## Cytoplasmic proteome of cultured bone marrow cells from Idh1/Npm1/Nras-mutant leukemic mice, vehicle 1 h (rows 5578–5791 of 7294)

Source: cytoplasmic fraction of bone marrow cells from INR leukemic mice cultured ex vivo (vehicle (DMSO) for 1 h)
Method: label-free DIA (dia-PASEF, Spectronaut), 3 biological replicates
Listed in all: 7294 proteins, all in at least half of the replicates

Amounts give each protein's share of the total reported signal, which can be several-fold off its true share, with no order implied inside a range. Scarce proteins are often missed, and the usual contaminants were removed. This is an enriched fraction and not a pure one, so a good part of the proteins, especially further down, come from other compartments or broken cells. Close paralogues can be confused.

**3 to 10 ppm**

| gene name | description | annotated in |
| --- | --- | --- |
| Acot8 | Acyl-coenzyme A thioesterase 8 | peroxisome |
| Acp2 | Lysosomal acid phosphatase | lysosome |
| Acyp2 | Acylphosphatase-2 |  |
| Adat1 | tRNA-specific adenosine deaminase 1 |  |
| Agps | Alkyldihydroxyacetonephosphate synthase, peroxisomal | peroxisome |
| Airim | AFG2-interacting ribosome maturation factor | nucleus and cytoplasm |
| Akna | Microtubule organization protein AKNA | cytoplasm and cytoskeleton |
| Akr1b8 | Aldose reductase-related protein 2 | cytoplasm |
| Amfr | E3 ubiquitin-protein ligase AMFR | endoplasmic reticulum |
| Ankrd54 | Ankyrin repeat domain-containing protein 54 | nucleus and cytoplasm |
| Apmap | Adipocyte plasma membrane-associated protein | membrane |
| Arl15 | ADP-ribosylation factor-like protein 15 |  |
| Atp6ap1 | V-type proton ATPase subunit S1 | endoplasmic reticulum and cytoplasmic vesicle |
| Atp6v0a2 | V-type proton ATPase 116 kDa subunit a 2 | cell membrane and endosome membrane |
| Banp | Protein BANP | nucleus and cytoplasm |
| Bcat1 | Branched-chain-amino-acid aminotransferase, cytosolic | cytoplasm |
| Bcdin3d | RNA 5'-monophosphate methyltransferase | cytoplasm |
| Brca1 | Breast cancer type 1 susceptibility protein homolog | nucleus and chromosome |
| Bst1 | ADP-ribosyl cyclase/cyclic ADP-ribose hydrolase 2 | cell membrane |
| Btbd10 | BTB/POZ domain-containing protein 10 | nucleus and cytoplasm |
| Caap1 | Caspase activity and apoptosis inhibitor 1 |  |
| Calb2 | Calretinin | synapse and cell projection |
| Cbr4 | 3-oxoacyl-[acyl-carrier-protein] reductase | mitochondrion |
| Ccdc85b | Coiled-coil domain-containing protein 85B | nucleus and cytoplasm |
| Cd244 | Natural killer cell receptor 2B4 | membrane and cell membrane |
| Cdadc1 | Cytidine and dCMP deaminase domain-containing protein 1 | cytoplasm and nucleus |
| Cdca3 | Cell division cycle-associated protein 3 | cytoplasm and cytosol |
| Cenatac | Centrosomal AT-AC splicing factor |  |
| Cfap410 | Cilia- and flagella-associated protein 410 | cell projection and cilium |
| Cmtm6 | CKLF-like MARVEL transmembrane domain-containing protein 6 | cell membrane and early endosome membrane |
| Cpeb2 | Cytoplasmic polyadenylation element-binding protein 2 | cytoplasm |
| Ctif | CBP80/20-dependent translation initiation factor | cytoplasm and perinuclear region |
| Ctsk | Cathepsin K | lysosome and secreted |
| Cux1 | Homeobox protein cut-like 1 | nucleus |
| Cyb5b | Cytochrome b5 type B | mitochondrion |
| Dcaf13 | DDB1- and CUL4-associated factor 13 | nucleus and nucleolus |
| Ddb2 | DNA damage-binding protein 2 | nucleus and chromosome |
| Ddhd1 | Phospholipase DDHD1 | cytoplasm |
| Ddx11 | ATP-dependent DNA helicase DDX11 | nucleus and nucleolus |
| Ddx51 | ATP-dependent RNA helicase DDX51 | nucleus and nucleolus |
| Dhrs7 | Dehydrogenase/reductase SDR family member 7 | endoplasmic reticulum |
| Dock4 | Dedicator of cytokinesis protein 4 | cell membrane and cytoplasm |
| Dpm3 | Dolichol-phosphate mannosyltransferase subunit 3 | endoplasmic reticulum |
| Dus4l | tRNA-dihydrouridine(20a/20b) synthase [NAD(P)+]-like |  |
| E2f8 | Transcription factor E2F8 | nucleus |
| Elf4 | ETS-related transcription factor Elf-4 | nucleus and pml body |
| Emsy | BRCA2-interacting transcriptional repressor EMSY | nucleus |
| Endod1 | Endonuclease domain-containing 1 protein | secreted |
| Endov | Endonuclease V | cytoplasm and nucleus |
| Ezh1 | Histone-lysine N-methyltransferase EZH1 | nucleus |
| Fam89b | Leucine repeat adapter protein 25 | cytoplasm and cell projection |
| Fbxo46 | F-box only protein 46 |  |
| Fcgr4 | Low affinity immunoglobulin gamma Fc region receptor III-A | cell membrane |
| Fggy | FGGY carbohydrate kinase domain-containing protein |  |
| Foxj3 | Forkhead box protein J3 | nucleus |
| Foxp4 | Forkhead box protein P4 | nucleus |
| Gbp4 | Guanylate-binding protein 4 | Golgi and cytoplasm |
| Gbp6 | Guanylate-binding protein 6 | cytoplasmic vesicle |
| Gcc2 | GRIP and coiled-coil domain-containing protein 2 | cytoplasm and Golgi |
| Gcsh | Glycine cleavage system H protein, mitochondrial | mitochondrion |
| Gfm1 | Elongation factor G, mitochondrial | mitochondrion |
| Ggact | Gamma-glutamylaminecyclotransferase |  |
| Glmp | Glycosylated lysosomal membrane protein | lysosome |
| Gng10 | Guanine nucleotide-binding protein G(I)/G(S)/G(O) subunit gamma-10 | cell membrane |
| Gpbp1l1 | Vasculin-like protein 1 | nucleus |
| Gpd2 | Glycerol-3-phosphate dehydrogenase, mitochondrial | mitochondrion |
| Gtf3c6 | General transcription factor 3C polypeptide 6 | nucleus |
| H2-T23 | H-2 class I histocompatibility antigen, D-37 alpha chain | membrane |
| Hif1an | Hypoxia-inducible factor 1-alpha inhibitor | nucleus and cytoplasm |
| Hmbox1 | Homeobox-containing protein 1 | nucleus and cytoplasm |
| Hoxa7 | Homeobox protein Hox-A7 | nucleus |
| Hsdl2 | Hydroxysteroid dehydrogenase-like protein 2 | peroxisome and mitochondrion |
| Hycc2 | Hyccin 2 | cytoplasm and cytosol |
| Ids | Iduronate 2-sulfatase | lysosome |
| Ift172 | Intraflagellar transport protein 172 homolog | cell projection and cilium |
| Ift25 | Intraflagellar transport protein 25 homolog | cell projection and cilium |
| Ift27 | Intraflagellar transport protein 27 homolog | cell projection and cilium |
| Il2rg | Cytokine receptor common subunit gamma | cell membrane and cell surface |
| Inip | SOSS complex subunit C | nucleus |
| Itprid2 | Protein ITPRID2 | cytoplasm |
| Josd2 | Josephin-2 | cytoplasm and cytosol |
| Kctd9 | BTB/POZ domain-containing protein KCTD9 |  |
| Kmt5b | Histone-lysine N-methyltransferase KMT5B | nucleus and chromosome |
| Lactb | Serine beta-lactamase-like protein LACTB, mitochondrial | mitochondrion |
| Lmo2 | Rhombotin-2 | nucleus |
| Lpin2 | Phosphatidate phosphatase LPIN2 | nucleus and cytoplasm |
| Lrp12 | Low-density lipoprotein receptor-related protein 12 | membrane and coated pit |
| Lyl1 | Protein lyl-1 | nucleus |
| Magt1 | Dolichyl-diphosphooligosaccharide--protein glycosyltransferase subunit MAGT1 | cell membrane and endoplasmic reticulum |
| Mapda | N6-Methyl-AMP deaminase |  |
| Mapk8ip3 | C-Jun-amino-terminal kinase-interacting protein 3 | cytoplasm and Golgi |
| Mapkapk5 | MAP kinase-activated protein kinase 5 | cytoplasm and nucleus |
| Mbnl3 | Muscleblind-like protein 3 | nucleus and cytoplasm |
| Mcm3ap | Germinal-center associated nuclear protein | cytoplasm and nucleus |
| Met | Hepatocyte growth factor receptor | membrane |
| Mettl25 | Probable methyltransferase-like protein 25 |  |
| Micu2 | Calcium uptake protein 2, mitochondrial | mitochondrion |
| Milr1 | Allergin-1 | cell membrane and secreted |
| Mmab | Corrinoid adenosyltransferase MMAB | mitochondrion |
| Mob3b | MOB kinase activator 3B |  |
| Mpdu1 | Mannose-P-dolichol utilization defect 1 protein | membrane |
| Mrpl46 | Large ribosomal subunit protein mL46 | mitochondrion |
| Mrrf | Ribosome-recycling factor, mitochondrial | mitochondrion |
| Mtatp8 | ATP synthase F(0) complex subunit 8 | mitochondrion |
| Mvb12b | Multivesicular body subunit 12B | endosome and late endosome membrane |
| Myl3 | Myosin light chain 3 |  |
| Nck2 | Cytoplasmic protein NCK2 | cytoplasm and endoplasmic reticulum |
| Ndufa10 | NADH dehydrogenase [ubiquinone] 1 alpha subcomplex subunit 10, mitochondrial | mitochondrion |
| Ndufa13 | NADH dehydrogenase [ubiquinone] 1 alpha subcomplex subunit 13 | mitochondrion and nucleus |
| Ndufa9 | NADH dehydrogenase [ubiquinone] 1 alpha subcomplex subunit 9, mitochondrial | mitochondrion |
| Ndufb5 | NADH dehydrogenase [ubiquinone] 1 beta subcomplex subunit 5, mitochondrial | mitochondrion |
| Ndufs7 | NADH dehydrogenase [ubiquinone] iron-sulfur protein 7, mitochondrial | mitochondrion |
| Nipsnap1 | Protein NipSnap homolog 1 | mitochondrion |
| Nsmce3 | Non-structural maintenance of chromosomes element 3 homolog | cytoplasm and nucleus |
| Nsun5 | 28S rRNA (cytosine-C(5))-methyltransferase | nucleus and nucleolus |
| Nudt1 | Oxidized purine nucleoside triphosphate hydrolase | cytoplasm and nucleus |
| Nudt18 | 8-oxo-dGDP phosphatase NUDT18 |  |
| Ogg1 | N-glycosylase/DNA lyase | nucleus and nucleoplasm |
| Orc4 | Origin recognition complex subunit 4 | nucleus |
| Orc5 | Origin recognition complex subunit 5 | nucleus and chromosome |
| P10404 | MLV-related proviral Env polyprotein | virion membrane and cell membrane |
| Pcgf1 | Polycomb group RING finger protein 1 | nucleus |
| Pcgf5 | Polycomb group RING finger protein 5 | nucleus and nucleoplasm |
| Pdcd7 | Programmed cell death protein 7 | nucleus |
| Pdlim4 | PDZ and LIM domain protein 4 | cytoplasm and cytoskeleton |
| Pgrmc1 | Membrane-associated progesterone receptor component 1 | microsome membrane and endoplasmic reticulum |
| Phldb1 | Pleckstrin homology-like domain family B member 1 |  |
| Pias2 | E3 SUMO-protein ligase PIAS2 | nucleus and pml body |
| Pip5k1c | Phosphatidylinositol 4-phosphate 5-kinase type-1 gamma | cell membrane and endomembrane system |
| Plekha3 | Pleckstrin homology domain-containing family A member 3 | Golgi |
| Plekhm2 | Pleckstrin homology domain-containing family M member 2 | cytoplasm and lysosome |
| Pls1 | Plastin-1 | cytoplasm and cell projection |
| Plxnd1 | Plexin-D1 | cell membrane and cell projection |
| Pmm1 | Phosphomannomutase 1 | cytoplasm |
| Pmpcb | Mitochondrial-processing peptidase subunit beta | mitochondrion |
| Pms2 | Mismatch repair endonuclease PMS2 | nucleus |
| Pnpt1 | Polyribonucleotide nucleotidyltransferase 1, mitochondrial | cytoplasm and mitochondrion |
| Ppcdc | Phosphopantothenoylcysteine decarboxylase |  |
| Ppp2r5b | Serine/threonine-protein phosphatase 2A 56 kDa regulatory subunit beta isoform | cytoplasm |
| Rab12 | Ras-related protein Rab-12 | recycling endosome membrane and lysosome |
| Rab7b | Ras-related protein Rab-7b | late endosome and lysosome |
| Rad51ap1 | RAD51-associated protein 1 | chromosome and nucleus |
| Rbm19 | Probable RNA-binding protein 19 | nucleus and nucleolus |
| Rbm34 | RNA-binding protein 34 | nucleus and nucleolus |
| Rbms2 | RNA-binding motif, single-stranded-interacting protein 2 | nucleus |
| Rcn2 | Reticulocalbin-2 | endoplasmic reticulum |
| Recql5 | ATP-dependent DNA helicase Q5 | nucleus and nucleoplasm |
| Rfesd | Rieske domain-containing protein |  |
| Rfwd3 | E3 ubiquitin-protein ligase RFWD3 | nucleus and pml body |
| Rnf135 | E3 ubiquitin-protein ligase RNF135 | cytoplasm and stress granule |
| Rnf146 | E3 ubiquitin-protein ligase RNF146 | cytoplasm and cytosol |
| Rpain | RPA-interacting protein | nucleus |
| Rpf1 | Ribosome production factor 1 | nucleus and nucleolus |
| Rps6kc1 | Ribosomal protein S6 kinase delta-1 | cytoplasm and membrane |
| Rsc1a1 | Regulatory solute carrier protein family 1 member 1 | cell membrane and nucleus |
| Rsrp1 | Arginine/serine-rich protein 1 | nucleus |
| Rtel1 | Regulator of telomere elongation helicase 1 | nucleus |
| Sapcd2 | Suppressor APC domain-containing protein 2 | cytoplasm and nucleus |
| Sclt1 | Sodium channel and clathrin linker 1 | cytoplasm and cytoskeleton |
| Scoc | Short coiled-coil protein | Golgi and cytoplasm |
| Sec11c | Signal peptidase complex catalytic subunit SEC11C | endoplasmic reticulum |
| Sh3bp5l | SH3 domain-binding protein 5-like |  |
| Sinhcaf | SIN3-HDAC complex-associated factor | nucleus |
| Slc25a1 | Tricarboxylate transport protein, mitochondrial | mitochondrion |
| Slc25a11 | Mitochondrial 2-oxoglutarate/malate carrier protein | mitochondrion |
| Slc2a3 | Solute carrier family 2, facilitated glucose transporter member 3 | cell membrane and perikaryon |
| Slc2a6 | Solute carrier family 2, facilitated glucose transporter member 6 | lysosome |
| Sltm | SAFB-like transcription modulator | nucleus |
| Smad5 | Mothers against decapentaplegic homolog 5 | cytoplasm and nucleus |
| Spindoc | Spindlin interactor and repressor of chromatin-binding protein | nucleus and chromosome |
| Srgap3 | SLIT-ROBO Rho GTPase-activating protein 3 |  |
| Srrd | SRR1-like protein | cytoplasm |
| Ssh1 | Protein phosphatase Slingshot homolog 1 | cytoplasm and cytoskeleton |
| Stk38l | Serine/threonine-protein kinase 38-like | cytoplasm and cytoskeleton |
| Stx17 | Syntaxin-17 | endoplasmic reticulum and smooth endoplasmic reticulum membrane |
| Stx6 | Syntaxin-6 | Golgi and recycling endosome membrane |
| Styx | Serine/threonine/tyrosine-interacting protein | nucleus and cytoplasm |
| Sytl4 | Synaptotagmin-like protein 4 | membrane and cytoplasmic vesicle |
| Taf6 | Transcription initiation factor TFIID subunit 6 | nucleus |
| Terf1 | Telomeric repeat-binding factor 1 | nucleus and chromosome |
| Timm10 | Mitochondrial import inner membrane translocase subunit Tim10 | mitochondrion |
| Timm9 | Mitochondrial import inner membrane translocase subunit Tim9 | mitochondrion |
| Tlr13 | Toll-like receptor 13 | endosome membrane |
| Tm9sf3 | Transmembrane 9 superfamily member 3 | membrane |
| Tmed3 | Transmembrane emp24 domain-containing protein 3 | endoplasmic reticulum and Golgi |
| Tmem33 | Transmembrane protein 33 | endoplasmic reticulum and melanosome |
| Tnfaip1 | BTB/POZ domain-containing adapter for CUL3-mediated RhoA degradation protein 2 | cytoplasm and nucleus |
| Tor1a | Torsin-1A | endoplasmic reticulum and nucleus |
| Tpx2 | Targeting protein for Xklp2 | nucleus and cytoplasm |
| Trim24 | Transcription intermediary factor 1-alpha | nucleus and cytoplasm |
| Trim37 | E3 ubiquitin-protein ligase TRIM37 | chromosome and cytoplasm |
| Trpc2 | Short transient receptor potential channel 2 | membrane |
| Tsc22d1 | TSC22 domain family protein 1 | cytoplasm and nucleus |
| Txn2 | Thioredoxin, mitochondrial | mitochondrion |
| Ube3b | Ubiquitin-protein ligase E3B | postsynaptic density |
| Ufsp1 | Ufm1-specific protease 1 | cytoplasm and cytosol |
| Ung | Uracil-DNA glycosylase | mitochondrion and nucleus |
| Urb1 | Nucleolar pre-ribosomal-associated protein 1 | nucleus and nucleolus |
| Usp22 | Ubiquitin carboxyl-terminal hydrolase 22 | nucleus and cytoplasm |
| Usp32 | Ubiquitin carboxyl-terminal hydrolase 32 | Golgi |
| Utp11 | Probable U3 small nucleolar RNA-associated protein 11 | nucleus and nucleolus |
| Utp23 | rRNA-processing protein UTP23 homolog | nucleus and nucleolus |
| Vrk2 | Serine/threonine-protein kinase VRK2 | cytoplasm and endoplasmic reticulum |
| Wrn | Bifunctional 3'-5' exonuclease/ATP-dependent helicase WRN | nucleus and nucleolus |
| Yeats2 | YEATS domain-containing protein 2 | nucleus |
| Yme1l1 | ATP-dependent zinc metalloprotease YME1L1 | mitochondrion |
| Yod1 | Ubiquitin thioesterase OTU1 | cytoplasm |
| Zcchc7 | Zinc finger CCHC domain-containing protein 7 | nucleus and nucleolus |
| Znf219 | Zinc finger protein 219 | nucleus |
| Znf326 | DBIRD complex subunit ZNF326 | nucleus |
| Znf451 | E3 SUMO-protein ligase ZNF451 | nucleus and pml body |
| Znf638 | Zinc finger protein 638 | nucleus |
| Znf639 | Zinc finger protein 639 | nucleus |
| Znf654 | Zinc finger protein 654 | nucleus |